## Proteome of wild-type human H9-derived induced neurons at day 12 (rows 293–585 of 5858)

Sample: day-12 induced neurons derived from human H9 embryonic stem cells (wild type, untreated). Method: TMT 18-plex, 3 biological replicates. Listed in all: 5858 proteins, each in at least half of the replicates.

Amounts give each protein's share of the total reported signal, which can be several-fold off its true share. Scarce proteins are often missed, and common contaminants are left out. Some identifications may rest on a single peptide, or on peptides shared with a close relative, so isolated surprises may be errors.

PUDP (Pseudouridine-5'-phosphatase): 0.063%; NASP (Nuclear autoantigenic sperm protein): 0.063%; ELAVL3 (ELAV-like protein 3): 0.063%; COPA (Coatomer subunit alpha): 0.063%; QDPR (Dihydropteridine reductase): 0.063%; CCT4 (T-complex protein 1 subunit delta): 0.062%; NSF (Vesicle-fusing ATPase): 0.062%; NOP56 (Nucleolar protein 56): 0.062%; HNRNPD (Heterogeneous nuclear ribonucleoprotein D0): 0.062%; VAPA (Vesicle-associated membrane protein-associated protein A): 0.062%; CHMP4B (Charged multivesicular body protein 4b): 0.062%; TKFC (Triokinase/FMN cyclase): 0.062%; TUFM (Elongation factor Tu, mitochondrial): 0.062%; DAP3 (Small ribosomal subunit protein mS29): 0.062%; SUB1 (Activated RNA polymerase II transcriptional coactivator p15): 0.062%; ATP1A3 (Sodium/potassium-transporting ATPase subunit alpha-3): 0.062%; RPS3A (Small ribosomal subunit protein eS1): 0.062%; PDIA6 (Protein disulfide-isomerase A6): 0.061%; RPL3 (Large ribosomal subunit protein uL3): 0.061%; FABP3 (Fatty acid-binding protein, heart): 0.061%; RPS10 (Small ribosomal subunit protein eS10): 0.061%; RALY (RNA-binding protein Raly): 0.061%; THOC2 (THO complex subunit 2): 0.061%; RPL10A (Large ribosomal subunit protein uL1): 0.06%; SPTBN2 (Spectrin beta chain, non-erythrocytic 2): 0.06%; IGF2BP2 (Insulin-like growth factor 2 mRNA-binding protein 2): 0.06%; MAP1A (Microtubule-associated protein 1A): 0.06%; DPYSL5 (Dihydropyrimidinase-related protein 5): 0.06%; RPA1 (Replication protein A 70 kDa DNA-binding subunit): 0.06%.
ARF3 (ADP-ribosylation factor 3): 0.06%; KARS1 (Lysine--tRNA ligase): 0.06%; HSPA1A (HSP71_HUMAN Heat shock 70 kDa protein 1A/1B): 0.06%; CTBP2 (C-terminal-binding protein 2): 0.06%; EML4 (Echinoderm microtubule-associated protein-like 4): 0.059%; MVP (Major vault protein): 0.059%; NAV2 (Neuron navigator 2): 0.059%; NOLC1 (Nucleolar and coiled-body phosphoprotein 1): 0.059%; GSPT1 (Eukaryotic peptide chain release factor GTP-binding subunit ERF3A): 0.059%; CSTB (Cystatin-B): 0.059%; ENO3 (Beta-enolase): 0.059%; SAE1 (SUMO-activating enzyme subunit 1): 0.059%; PDCD6IP (Programmed cell death 6-interacting protein): 0.059%; P4HB (Protein disulfide-isomerase): 0.059%; MYO5A (Unconventional myosin-Va): 0.058%; TFAM (Transcription factor A, mitochondrial): 0.058%; PLPBP (Pyridoxal phosphate homeostasis protein): 0.058%; SF3B1 (Splicing factor 3B subunit 1): 0.058%; SGTA (Small glutamine-rich tetratricopeptide repeat-containing protein alpha): 0.058%; NCAM1 (Neural cell adhesion molecule 1): 0.058%; VIM (Vimentin): 0.058%; RRBP1 (Ribosome-binding protein 1): 0.058%; DNAJA2 (DnaJ homolog subfamily A member 2): 0.058%; RUVBL1 (RuvB-like 1): 0.058%; EBF3 (Transcription factor COE3): 0.058%; TLN2 (Talin-2): 0.057%; GPRIN3 (G protein-regulated inducer of neurite outgrowth 3): 0.057%; PHF5A (PHD finger-like domain-containing protein 5A): 0.057%; ENY2 (Transcription and mRNA export factor ENY2): 0.057%.
ACADM (Medium-chain specific acyl-CoA dehydrogenase, mitochondrial): 0.057%; CTTN (Src substrate cortactin): 0.057%; SMARCA5 (SWI/SNF-related matrix-associated actin-dependent regulator of chromatin subfamily A member 5): 0.057%; NCS1 (Neuronal calcium sensor 1): 0.057%; THRAP3 (Thyroid hormone receptor-associated protein 3): 0.057%; GLDC (Glycine dehydrogenase (decarboxylating), mitochondrial): 0.057%; CHD7 (Chromodomain-helicase-DNA-binding protein 7): 0.057%; PSMC2 (26S proteasome regulatory subunit 7): 0.057%; NCOA5 (Nuclear receptor coactivator 5): 0.056%; PCYOX1 (Prenylcysteine oxidase 1): 0.056%; POLDIP3 (Polymerase delta-interacting protein 3): 0.056%; EEF1D (Elongation factor 1-delta): 0.056%; PSMC3 (26S proteasome regulatory subunit 6A): 0.056%; SERPINH1 (Serpin H1): 0.056%; ATP6V1B2 (V-type proton ATPase subunit B, brain isoform): 0.056%; TXNDC5 (Thioredoxin domain-containing protein 5): 0.056%; SNCG (Gamma-synuclein): 0.056%; ARF5 (ADP-ribosylation factor 5): 0.056%; EIF5 (Eukaryotic translation initiation factor 5): 0.055%; ELOA (Elongin-A): 0.055%; LMAN1 (Protein ERGIC-53): 0.055%; DNM1 (Dynamin-1): 0.055%; MRPL44 (Large ribosomal subunit protein mL44): 0.055%; EEF1A1 (Elongation factor 1-alpha 1): 0.055%; HADHA (Trifunctional enzyme subunit alpha, mitochondrial): 0.055%; MSN (Moesin): 0.054%; CTNND1 (Catenin delta-1): 0.054%; CCAR1 (Cell division cycle and apoptosis regulator protein 1): 0.054%; CLPX (ATP-dependent clpX-like chaperone, mitochondrial): 0.054%.
FNBP1L (Formin-binding protein 1-like): 0.054%; RPS19 (Small ribosomal subunit protein eS19): 0.054%; QPRT (Nicotinate-nucleotide pyrophosphorylase [carboxylating]): 0.054%; STIP1 (Stress-induced-phosphoprotein 1): 0.054%; ARPC2 (Actin-related protein 2/3 complex subunit 2): 0.054%; CLTB (Clathrin light chain B): 0.054%; H2BC20P (Putative histone H2B type 2-C): 0.054%; MYH9 (Myosin-9): 0.054%; TOP2B (DNA topoisomerase 2-beta): 0.054%; UBE2N (Ubiquitin-conjugating enzyme E2 N): 0.054%; CORO1C (Coronin-1C): 0.054%; TBCA (Tubulin-specific chaperone A): 0.054%; ZNF638 (Zinc finger protein 638): 0.054%; NAXE (NAD(P)H-hydrate epimerase): 0.053%; CCT5 (T-complex protein 1 subunit epsilon): 0.053%; MACROH2A1 (Core histone macro-H2A.1): 0.053%; AKAP12 (A-kinase anchor protein 12): 0.053%; SPTBN1 (Spectrin beta chain, non-erythrocytic 1): 0.053%; CHAMP1 (Chromosome alignment-maintaining phosphoprotein 1): 0.053%; CKAP4 (Cytoskeleton-associated protein 4): 0.052%; RTRAF (RNA transcription, translation and transport factor protein): 0.052%; OXCT1 (Succinyl-CoA:3-ketoacid coenzyme A transferase 1, mitochondrial): 0.052%; LIG3 (DNA ligase 3): 0.052%; UTP20 (Small subunit processome component 20 homolog): 0.052%; IWS1 (Protein IWS1 homolog): 0.052%; EIF2A (Eukaryotic translation initiation factor 2A): 0.052%; DDX21 (Nucleolar RNA helicase 2): 0.052%; IARS1 (Isoleucine--tRNA ligase, cytoplasmic): 0.052%; UBC (Polyubiquitin-C): 0.051%.
DBN1 (Drebrin): 0.051%; BLMH (Bleomycin hydrolase): 0.051%; DDX46 (Probable ATP-dependent RNA helicase DDX46): 0.051%; CTNNBL1 (Beta-catenin-like protein 1): 0.051%; RABGAP1 (Rab GTPase-activating protein 1): 0.051%; HMGA1 (High mobility group protein HMG-I/HMG-Y): 0.051%; ZMYND8 (MYND-type zinc finger-containing chromatin reader ZMYND8): 0.051%; PDHB (Pyruvate dehydrogenase E1 component subunit beta, mitochondrial): 0.051%; PSPC1 (Paraspeckle component 1): 0.051%; NUP50 (Nuclear pore complex protein Nup50): 0.051%; S100A11 (Protein S100-A11): 0.051%; AP2M1 (AP-2 complex subunit mu): 0.051%; KDM3B (Lysine-specific demethylase 3B): 0.051%; GMPS (GMP synthase [glutamine-hydrolyzing]): 0.05%; ECHS1 (Enoyl-CoA hydratase, mitochondrial): 0.05%; CSNK1A1 (Casein kinase I isoform alpha): 0.05%; PSMD2 (26S proteasome non-ATPase regulatory subunit 2): 0.05%; ANXA5 (Annexin A5): 0.05%; EIF3C (Eukaryotic translation initiation factor 3 subunit C): 0.05%; HDGF (Hepatoma-derived growth factor): 0.05%; DST (E9PEB9_HUMAN Dystonin): 0.05%; NAPA (Alpha-soluble NSF attachment protein): 0.05%; PBRM1 (Protein polybromo-1): 0.05%; TOP1 (DNA topoisomerase 1): 0.05%; SAFB (Scaffold attachment factor B1): 0.05%; ILF2 (Interleukin enhancer-binding factor 2): 0.05%; PRPF8 (Pre-mRNA-processing-splicing factor 8): 0.049%; CKB (Creatine kinase B-type): 0.049%; HNRNPUL1 (Heterogeneous nuclear ribonucleoprotein U-like protein 1): 0.049%.
YWHAB (14-3-3 protein beta/alpha): 0.049%; MARK1 (Serine/threonine-protein kinase MARK1): 0.049%; NDUFS5 (NADH dehydrogenase [ubiquinone] iron-sulfur protein 5): 0.049%; TP53BP1 (TP53-binding protein 1): 0.049%; SEC63 (Translocation protein SEC63 homolog): 0.049%; GSTP1 (Glutathione S-transferase P): 0.049%; EPS15L1 (Epidermal growth factor receptor substrate 15-like 1): 0.049%; NCALD (Neurocalcin-delta): 0.049%; STRAP (Serine-threonine kinase receptor-associated protein): 0.048%; STAM2 (Signal transducing adapter molecule 2): 0.048%; SNRNP70 (U1 small nuclear ribonucleoprotein 70 kDa): 0.048%; RANBP3 (Ran-binding protein 3): 0.048%; HNRNPA3 (Heterogeneous nuclear ribonucleoprotein A3): 0.048%; FLNA (Filamin-A): 0.048%; MDH2 (Malate dehydrogenase, mitochondrial): 0.048%; RAB2B (Ras-related protein Rab-2B): 0.048%; GPRIN1 (G protein-regulated inducer of neurite outgrowth 1): 0.048%; NPEPPS (Puromycin-sensitive aminopeptidase): 0.048%; NME2 (Nucleoside diphosphate kinase B): 0.048%; SLK (STE20-like serine/threonine-protein kinase): 0.048%; ARPC5 (Actin-related protein 2/3 complex subunit 5): 0.048%; TKT (Transketolase): 0.048%; TRIM28 (Transcription intermediary factor 1-beta): 0.047%; NUP93 (Nuclear pore complex protein Nup93): 0.047%; SF3B2 (Splicing factor 3B subunit 2): 0.047%; PGD (6-phosphogluconate dehydrogenase, decarboxylating): 0.047%; CDC42BPB (Serine/threonine-protein kinase MRCK beta): 0.047%; SYNE2 (Nesprin-2): 0.047%; NDUFB6 (NADH dehydrogenase [ubiquinone] 1 beta subcomplex subunit 6): 0.047%.
PPP2R1B (Serine/threonine-protein phosphatase 2A 65 kDa regulatory subunit A beta isoform): 0.047%; YARS1 (Tyrosine--tRNA ligase, cytoplasmic): 0.047%; DCTN1 (Dynactin subunit 1): 0.047%; SBDS (Ribosome maturation protein SBDS): 0.047%; RNF40 (E3 ubiquitin-protein ligase BRE1B): 0.047%; WDR44 (WD repeat-containing protein 44): 0.047%; CUL3 (Cullin-3): 0.046%; ARHGAP35 (Rho GTPase-activating protein 35): 0.046%; SMCHD1 (Structural maintenance of chromosomes flexible hinge domain-containing protein 1): 0.046%; SMARCE1 (SWI/SNF-related matrix-associated actin-dependent regulator of chromatin subfamily E member 1): 0.046%; WBP11 (WW domain-binding protein 11): 0.046%; NT5DC2 (5'-nucleotidase domain-containing protein 2): 0.046%; SYNCRIP (Heterogeneous nuclear ribonucleoprotein Q): 0.046%; FUBP1 (Far upstream element-binding protein 1): 0.046%; CZIB (CXXC motif containing zinc binding protein): 0.046%; WDR18 (WD repeat-containing protein 18): 0.046%; ACTR1A (Alpha-centractin): 0.046%; LASP1 (LIM and SH3 domain protein 1): 0.046%; MYO6 (Unconventional myosin-VI): 0.046%; PHC2 (Polyhomeotic-like protein 2): 0.046%; LRRC59 (Leucine-rich repeat-containing protein 59): 0.046%; HTATSF1 (17S U2 SnRNP complex component HTATSF1): 0.046%; EEF1B2 (Elongation factor 1-beta): 0.046%; MARCKS (Myristoylated alanine-rich C-kinase substrate): 0.046%; LARS1 (Leucine--tRNA ligase, cytoplasmic): 0.046%; NKRF (NF-kappa-B-repressing factor): 0.046%; NPLOC4 (Nuclear protein localization protein 4 homolog): 0.046%; RANBP2 (E3 SUMO-protein ligase RanBP2): 0.046%; TSN (Translin): 0.046%.
FLNC (Filamin-C): 0.045%; TARS1 (Threonine--tRNA ligase 1, cytoplasmic): 0.045%; ZNF462 (Zinc finger protein 462): 0.045%; RPS23 (Small ribosomal subunit protein uS12): 0.045%; OGDH (2-oxoglutarate dehydrogenase complex component E1): 0.045%; SEPTIN9 (Septin-9): 0.045%; SLC25A6 (ADP/ATP translocase 3): 0.045%; UFL1 (E3 UFM1-protein ligase 1): 0.045%; PLCG1 (1-phosphatidylinositol 4,5-bisphosphate phosphodiesterase gamma-1): 0.045%; EIF1AX (Eukaryotic translation initiation factor 1A, X-chromosomal): 0.045%; NDUFA4 (Cytochrome c oxidase subunit NDUFA4): 0.045%; PAFAH1B1 (Platelet-activating factor acetylhydrolase IB subunit beta): 0.045%; MTCL3 (Microtubule cross-linking factor 3): 0.045%; HNRNPL (Heterogeneous nuclear ribonucleoprotein L): 0.045%; ATP8A1 (Phospholipid-transporting ATPase IA): 0.045%; PCK2 (Phosphoenolpyruvate carboxykinase [GTP], mitochondrial): 0.045%; CEP170B (Centrosomal protein of 170 kDa protein B): 0.044%; EPRS1 (Bifunctional glutamate/proline--tRNA ligase): 0.044%; DDX6 (Probable ATP-dependent RNA helicase DDX6): 0.044%; PREP (Prolyl endopeptidase): 0.044%; RBBP6 (E3 ubiquitin-protein ligase RBBP6): 0.044%; YTHDF3 (YTH domain-containing family protein 3): 0.044%; GOLGA3 (Golgin subfamily A member 3): 0.044%; RAB10 (Ras-related protein Rab-10): 0.044%; HDLBP (Vigilin): 0.044%; CELF1 (CUGBP Elav-like family member 1): 0.044%; LRPPRC (Leucine-rich PPR motif-containing protein, mitochondrial): 0.044%; AK2 (Adenylate kinase 2, mitochondrial): 0.043%; GPI (Glucose-6-phosphate isomerase): 0.043%.
GART (Trifunctional purine biosynthetic protein adenosine-3): 0.043%; DOCK7 (Dedicator of cytokinesis protein 7): 0.043%; DDX3X (ATP-dependent RNA helicase DDX3X): 0.043%; RAP1GDS1 (Rap1 GTPase-GDP dissociation stimulator 1): 0.043%; NXN (Nucleoredoxin): 0.043%; PHB1 (Prohibitin 1): 0.043%; SAR1B (Small COPII coat GTPase SAR1B): 0.043%; GGCT (Gamma-glutamylcyclotransferase): 0.043%; ARSB (Arylsulfatase B): 0.043%; BICD1 (Protein bicaudal D homolog 1): 0.043%; RPS11 (Small ribosomal subunit protein uS17): 0.043%; NAPG (Gamma-soluble NSF attachment protein): 0.043%; SEC24C (Protein transport protein Sec24C): 0.043%; H2BC18 (Histone H2B type 2-F): 0.043%; RAD50 (DNA repair protein RAD50): 0.043%; ACOX1 (Peroxisomal acyl-coenzyme A oxidase 1): 0.043%; DCHS1 (Protocadherin-16): 0.043%; PFKM (ATP-dependent 6-phosphofructokinase, muscle type): 0.043%; STX1B (Syntaxin-1B): 0.043%; HSPH1 (Heat shock protein 105 kDa): 0.042%; TUBB4B (Tubulin beta-4B chain): 0.042%; RMDN1 (Regulator of microtubule dynamics protein 1): 0.042%; JAGN1 (Protein jagunal homolog 1): 0.042%; BCL2L2 (Bcl-2-like protein 2): 0.042%; PNPT1 (Polyribonucleotide nucleotidyltransferase 1, mitochondrial): 0.042%; BIN1 (Myc box-dependent-interacting protein 1): 0.042%; DHX30 (ATP-dependent RNA helicase DHX30): 0.042%; NUP214 (Nuclear pore complex protein Nup214): 0.042%; DYNC1I2 (Cytoplasmic dynein 1 intermediate chain 2): 0.042%.
RPL36 (Large ribosomal subunit protein eL36): 0.042%; HADHB (Trifunctional enzyme subunit beta, mitochondrial): 0.042%; PSMD1 (26S proteasome non-ATPase regulatory subunit 1): 0.042%; IQSEC1 (IQ motif and SEC7 domain-containing protein 1): 0.042%; USP5 (Ubiquitin carboxyl-terminal hydrolase 5): 0.042%; COPE (Coatomer subunit epsilon): 0.042%; DBNL (Drebrin-like protein): 0.042%; SMC5 (Structural maintenance of chromosomes protein 5): 0.042%; ALDH4A1 (Delta-1-pyrroline-5-carboxylate dehydrogenase, mitochondrial): 0.042%; CADM3 (Cell adhesion molecule 3): 0.041%; PPID (Peptidyl-prolyl cis-trans isomerase D): 0.041%; PLEC (Plectin): 0.041%; GAP43 (Neuromodulin): 0.041%; PGM2L1 (Glucose 1,6-bisphosphate synthase): 0.041%; DHX36 (ATP-dependent DNA/RNA helicase DHX36): 0.041%; ZFR (Zinc finger RNA-binding protein): 0.041%; SNX2 (Sorting nexin-2): 0.041%; ETFB (Electron transfer flavoprotein subunit beta): 0.041%; MAP4K4 (Mitogen-activated protein kinase kinase kinase kinase 4): 0.041%; NARS1 (Asparagine--tRNA ligase, cytoplasmic): 0.041%; DDB1 (DNA damage-binding protein 1): 0.041%; NOVA2 (RNA-binding protein Nova-2): 0.041%; ATP5F1A (ATP synthase F(1) complex subunit alpha, mitochondrial): 0.041%; ATP5PO (ATP synthase peripheral stalk subunit OSCP, mitochondrial): 0.041%; CHD3 (Chromodomain-helicase-DNA-binding protein 3): 0.041%; PDS5A (Sister chromatid cohesion protein PDS5 homolog A): 0.041%; VPS29 (Vacuolar protein sorting-associated protein 29): 0.041%; SYT1 (Synaptotagmin-1): 0.041%; PFAS (Phosphoribosylformylglycinamidine synthase): 0.041%.
EIF3G (Eukaryotic translation initiation factor 3 subunit G): 0.041%; OXSR1 (Serine/threonine-protein kinase OSR1): 0.041%; RO60 (RNA-binding protein RO60): 0.04%.